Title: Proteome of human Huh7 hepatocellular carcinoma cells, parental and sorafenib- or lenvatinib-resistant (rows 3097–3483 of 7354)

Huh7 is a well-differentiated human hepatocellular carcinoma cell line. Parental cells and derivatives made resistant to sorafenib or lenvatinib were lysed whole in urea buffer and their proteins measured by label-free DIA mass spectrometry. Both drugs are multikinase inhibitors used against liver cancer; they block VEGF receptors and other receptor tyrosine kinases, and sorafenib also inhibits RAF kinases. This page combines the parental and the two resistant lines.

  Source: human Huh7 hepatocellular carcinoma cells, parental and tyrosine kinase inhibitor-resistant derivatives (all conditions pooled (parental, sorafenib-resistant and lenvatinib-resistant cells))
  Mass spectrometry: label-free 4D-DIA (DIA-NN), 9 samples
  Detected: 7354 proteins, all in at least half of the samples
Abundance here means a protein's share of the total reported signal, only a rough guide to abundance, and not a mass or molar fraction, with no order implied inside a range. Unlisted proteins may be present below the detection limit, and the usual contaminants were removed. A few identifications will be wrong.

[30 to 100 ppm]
  AASS
  ABHD11
  ABHD17B
  ACAD11
  ADIPOR1
  ADNP
  AGFG1
  AKAP17A
  ALG10/ALG10B
  ALG11
  ALG6
  ANAPC7
  ANO10
  APEH
  ARFGEF3
  ARHGEF1
  ARHGEF2
  ARID1B
  ARL6IP4
  ASCC3
  ASS1
  ATPAF1
  ATPAF2
  ATRX
  AVL9
  BAD
  BCCIP
  BOLA3
  BROX
  BUD13
  C9orf78
  CA5B
  CADM1
  CARS1
  CAVIN2
  CBLL1
  CD38
  CD55
  CD99
  CDC27
  CDC42BPA
  CDCA7
  CDCA7L
  CDCA8
  CEACAM1
  CERT1
  CFH
  CHD2
  CHD7
  CHPT1
  CLUH
  CNOT1
  CNPY3
  COG5
  COL18A1
  COPS2
  COQ6
  COQ7
  COX15
  CSK
  CSNK1D
  CSNK1G3
  CSRP1
  CTPS1
  CTSE
  CUL2
  CUL4B
  CUL7
  CWC22
  CXCL5
  DAGLB
  DCAF8
  DCTN4
  DDX19A
  DDX41
  DENND4C
  DIDO1
  DIPK2A
  DMD
  DNAJC7
  DR1
  EARS2
  EDC3
  EDEM3
  EEPD1
  EGLN1
  EHMT2
  EIF2AK2
  EIF2B1
  EIF2B4
  EIPR1
  ELOVL7
  EPS15L1
  EPS8L2
  ERBB3
  ERI1
  ESRP2
  EXD2
  EXOC6B
  FAM114A1
  FAM8A1
  FECH
  FITM2
  FLAD1
  FMC1
  FMR1
  FRG1
  FSAF1
  FTL
  GALK1
  GALNS
  GALNT4
  GAMT
  GCLM
  GET4
  GFUS
  GLCE
  GMPPA
  GMPR2
  GNG10
  GOLGA1
  GPT2
  GRK6
  GRN
  GRPEL2
  GSS
  GUSB
  GXYLT1
  HELLS
  HIP1R
  HK2
  HKDC1
  HSPA13
  HSPBP1
  HUWE1
  ICMT
  IDI1
  IL6ST
  INTS3
  INTS7
  ISG20L2
  ITCH
  ITPA
  JAKMIP3
  JPT2
  KDELR3
  KLHL7
  KYAT3
  LAMB2
  LARP4B
  LIMS1
  LLGL1
  LMBRD1
  LMCD1
  LRRC8A
  LRRFIP2
  LUZP1
  LYN
  LYRM1
  MANSC1
  MAP7D1
  MBD1
  MCMBP
  MDFIC
  MED15
  MED17
  MED23
  MEST
  METTL14
  METTL3
  MGAT5
  MICALL2
  MICU2
  MIER1
  MMGT1
  MPRIP
  MRGBP
  MRPL42
  MRPS24
  MSH2
  MSH6
  MSRB2
  MTA1
  MTO1
  MTRES1
  MTX3
  MYG1
  MYH14
  MYLK
  NAA50
  NACC1
  NAGPA
  NCAPD2
  NCR3LG1
  NDRG1
  NDUFA2
  NEDD4L
  NELFA
  NEPRO
  NFXL1
  NIBAN2
  NIF3L1
  NKAP
  NKTR
  NOB1
  NOM1
  NSRP1
  NUDT12
  NUP42
  NUSAP1
  NVL
  OGT
  ORC5
  OSBPL3
  OSBPL9
  OSGEPL1
  OXNAD1
  PAFAH1B2
  PALM
  PAPSS1
  PAPSS2
  PAXBP1
  PCDHB3
  PCID2
  PEX5
  PFKL
  PHF3
  PHYH
  PIP4K2C
  PLPBP
  PLPP6
  PLXNA1
  PNISR
  PNKD
  PODXL
  POGLUT1
  POGLUT2
  POLD1
  POLG
  POLR1A
  POLR1B
  POLR1E
  POLR2D
  POLRMT
  POM121C
  PPIH
  PPIL3
  PPP1R10
  PPP1R8
  PPP1R9A
  PPP6R2
  PPP6R3
  PREPL
  PRKAA1
  PROM1
  PRPSAP2
  PSEN1
  PTDSS1
  PTMS
  PTP4A1
  PTPMT1
  PTPN11
  PTPN2
  PTPN23
  PUS7
  QTRT2
  RAB3GAP1
  RABAC1
  RABL6
  RAD18
  RAF1
  RAI1
  RANBP3
  RBM42
  RCOR1
  RING1
  RWDD1
  S100A4
  SAA1
  SAE1
  SAP30BP
  SARS1
  SBF1
  SCFD2
  SCGN
  SCIN
  SCRN1
  SCYL2
  SEC11A
  SEC22A
  SEC23B
  SFXN4
  SGF29
  SH3KBP1
  SIL1
  SIPA1L3
  SIRT3
  SLC15A4
  SLC20A1
  SLC25A12
  SLC25A16
  SLC25A18
  SLC25A33
  SLC25A35
  SLC30A6
  SLC31A1
  SLC33A1
  SLC38A7
  SLC39A6
  SLC5A6
  SLMAP
  SLU7
  SMARCD2
  SMC5
  SMIM12
  SNX27
  SNX4
  SNX9
  SORD
  SP1
  SPAG9
  SPIN1
  ST3GAL2
  ST3GAL6
  STARD3NL
  STARD7
  STX10
  STXBP1
  SUZ12
  TAF12
  TAF9
  TAOK1
  TAX1BP3
  TENT4B
  TGFBR2
  THYN1
  TLCD4
  TMED1
  TMED3
  TMED4
  TMEM161A
  TMEM237
  TMEM50A
  TMEM87A
  TPBG
  TPM1
  TPP1
  TRIAP1
  TRIM13
  TRIM27
  TRIOBP
  TRIP11
  TRMT1
  TRRAP
  TSN
  TSPAN13
  TTC13
  TTC19
  TXNDC15
  TYMP
  UBQLN4
  UBR5
  UBTD2
  USP16
  USP3
  USP9X
  VMA22
  VRK2
  WARS2
  WDR26
  WDR48
  WDR89
  WLS
  WNK1
  YIPF3
  YKT6
  YY1
  ZBTB10
  ZBTB7A
  ZBTB7B
  ZC3H13
  ZCCHC3
  ZCCHC4
  ZDHHC3
  ZNF24
  ZNF512
  ZRANB2